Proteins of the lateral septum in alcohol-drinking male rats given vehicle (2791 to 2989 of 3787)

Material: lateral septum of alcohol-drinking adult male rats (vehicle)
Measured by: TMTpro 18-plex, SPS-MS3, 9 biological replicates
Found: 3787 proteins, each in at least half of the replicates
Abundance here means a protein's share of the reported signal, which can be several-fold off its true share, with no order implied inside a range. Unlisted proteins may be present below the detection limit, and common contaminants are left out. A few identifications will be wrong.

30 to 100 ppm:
symbol	accession
Aars2	D3ZX08
Acox3	Q63448
Adcy6	Q03343
Adora1	P25099
Afap1	Q8VH46
Ajap1	Q4W8E7
Amdhd2	Q5BJY6
Anp32b	Q9EST6
Apoa4	P02651
Apod	P23593
Arl6ip5	Q9ES40
Atl3	Q0ZHH6
Atp8b1	D4AA47
Azi2	Q4KMA0
Babam2	Q6P7Q1
Bcat2	O35854
Bdh2	D4A1J4
Ca4	P48284
Cacfd1	D4A9I3
Cacnb2	Q8VGC3
Cd2ap	F1LRS8
Cd99l2	Q8R1R5
Cfap418	Q6AY71
Cfi	Q9WUW3
Ciao3	Q5BK18
Clcn7	P51799
Clec2l	Q0ZCA7
Colec12	Q4V885
Commd5	Q9ERR2
Cops8	Q6P4Z9
Creb1	P15337
Creld2	Q4G063
Crnkl1	P63155
Csnk1g3	Q62763
Ctsh	P00786
Custos	Q5I034
Cyth1	P97694
Daglb	P0C1S9
Dcaf11	Q5M9G8
Dcaf8	Q5U2M6
Dnmbp	M0R4F8
Doc2a	P70611
Dph6	Q5M9F5
Dr1	Q5XI68
Dusp15	B4F7B7
Dynll1	P63170
Eif6	Q3KRD8
Emc2	B0BNG0
Entpd2	O35795
Exosc10	D4A1X2
Fads1	Q920R3
Fam107b	Q5U4F3
Fez1	P97577
Frmd8	Q5U2R3
Fto	Q2A121
Fuca1	P17164
Gabrd	P18506
Gar1	Q6AYA1
Gba2	Q5M868
Ggh	Q62867
Ggt5	Q9QWE9
Golph3	Q9ERE4
Gpx3	P23764
Gtf2f1	Q6AY96
Hmgn3	Q66H40
Ift22	Q5FVJ7
Ift56	Q5U2N8
Igf1r	P24062
Inppl1	Q9WVR3
Irgm	Q6AYC2
Kcnh1	Q63472
Kcnj6	P48550
Kcnq3	O88944
Krt20	P25030
Krt8	Q10758
Lias	Q5XIH4
Lin7c	Q792I0
Lrrtm2	D4A7P2
Lss	P48450
Lyrm7	B4F7A1
Maged1	Q9ES73
Map3k7	P0C8E4
Mgrn1	Q5XIQ4
Mpc1	P63031
Mrpl10	P0C2C4
Mrpl3	P18665
Mrps10	Q7TQ82
Mrps25	Q4QR80
Mtfmt	Q5I0C5
Mtrf1l	Q4V7E5
Nat1	P50297
Nat8f1	Q9QXT4
Nat8l	D3ZVU9
Ncstn	Q8CGU6
Nfia	P09414
Nid1	P08460
Nlgn3	Q62889
Noct	Q9ET55
Nsmf	Q9EPI6
Nucks1	Q9EPJ0
Nudt18	Q641Y7
Nudt2	Q6PEC0
Ogfr	Q9QXY4
Osgepl1	Q4V7F3
P08932	P08932
Parg	Q9QYM2
Pcbd1	P61459
Pdcl	Q63737
Pde3a	Q62865
Pdia5	Q5I0H9
Pds5a	A4L9P7
Pdyn	P06300
Penk	P04094
Pes1	Q3B8N8
Pex19	Q9QYU1
Pex6	P54777
Pik3r2	Q63788
Plxnb3	D3ZLH5
Ppp1r1b	Q6J4I0
Ppp2r2d	P56932
Ptma	P06302
Q642A4	Q642A4
Q66H33	Q66H33
Rab29	Q63481
Rai14	Q5U312
Rasa2	Q63713
Rbm42	Q6AXT7
Rcan2	Q8CH27
Rgs19	O70521
Rnf114	Q6J2U6
Rps15	P62845
Rps27	Q71TY3
Rps28	P62859
Rpusd4	Q4QQT0
Rtn4rl2	Q80WD1
S100a10	P05943
Scly	Q68FT9
Scn3b	Q9JK00
Sdc3	P33671
Sema4f	Q9Z143
Sf3a2	Q6AXT8
Sgsm3	Q6P6R7
Slc17a5	Q5Q0U0
Slc25a15	A0A0G2K309
Slc25a29	Q5HZE0
Slc5a7	Q9JMD7
Slc6a15	Q08469
Snx17	Q6AYS6
Sorl1	P0DSP1
Spr	P18297
Srsf2	Q6PDU1
Ssr4	Q07984
Stk3	O54748
Stx5	Q08851
Stxbp2	Q62753
Syt11	O08835
Taf9b	Q62880
Tanc1	Q6F6B3
Tfb1m	Q811P6
Tgfb1i1	Q99PD6
Tgs1	P85107
Tmeff1	Q9QYV1
Tmem126a	Q5HZA9
Tmem192	Q5U1Y0
Tmem214	A1L1L2
Tnfrsf21	D3ZF92
Trpc1	Q9QX01
Tsc22d1	P62501
Ttc39c	Q0VGK2
Tub	O88808
Txndc12	Q498E0
Ubxn2b	P0C627
Unc13c	Q62770
Urod	P32362
Usp30	D3ZPG5
Vps25	P0C0A1
Vps28	B5DEN9
Vwf	Q62935
Wdr12	P61480
Wdr35	A6N6J5
Wrnip1	Q8CG07
Xpnpep3	B5DEQ3
Xrcc1	Q9ESZ0
Ybx1	P62961
Zfand5	B5DF11
Zfp37	O88553
Znf365	Q5PQS2
Znf830	Q3MHS2
Zranb2	O35986

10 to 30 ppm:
symbol	accession
Dap	Q9QX67
Ecsit	Q5XIC2
Fgf13	Q9ERW3
Glyr1	Q5RKH0
Gstm2	P08010
Mff	Q4KM98
Nubp2	Q68FS1
Ppat	P35433
Rgn	Q03336
Thoc5	Q68FX7